# yktB, UPF0637 protein YktB, Bacillus subtilis

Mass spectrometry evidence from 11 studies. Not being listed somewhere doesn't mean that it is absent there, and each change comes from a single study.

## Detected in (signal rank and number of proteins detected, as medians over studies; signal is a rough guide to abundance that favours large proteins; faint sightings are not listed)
spores and germinating cells	rank 310 of 1500 (1 study)
spores	rank 470 of 1500 (2 studies, 350 to 590)
pellicle biofilm	rank 660 of 2500 (1 study)
cultured cells	rank 660 of 1700 (7 studies, 460 to 1200)

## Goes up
3% ethanol (60 min) vs untreated, in Bacillus subtilis PY79 wild-type cells: 2.2x (n=3)
3% ethanol (60 min) vs untreated, in stressosome deletion strain, in Bacillus subtilis PY79 cells with clean deletion of rsbRA-rsbS and all other stressosome components: 2.1x (n=3)
3% ethanol (60 min) vs untreated, in rsbRA/rsbS stop-codon strain, in Bacillus subtilis PY79 cells with stop codons in rsbRA and rsbS and deletion of other stressosome components: 1.9x (n=3)
15 min at 54 °C vs before heat shock, wild type, in Bacillus subtilis cultures grown in LB medium at 37 °C: 2.6x (n=3)
30 min at 54 °C vs before heat shock, wild type, in Bacillus subtilis cultures grown in LB medium at 37 °C: 3.7x (n=3)
60 min at 54 °C vs before heat shock, wild type, in Bacillus subtilis cultures grown in LB medium at 37 °C: 5.3x (n=3)
30 min at 54 °C vs before heat shock, ymcA deletion, in Bacillus subtilis cultures grown in LB medium at 37 °C: 2.7x (n=3); this study has 3 more such comparisons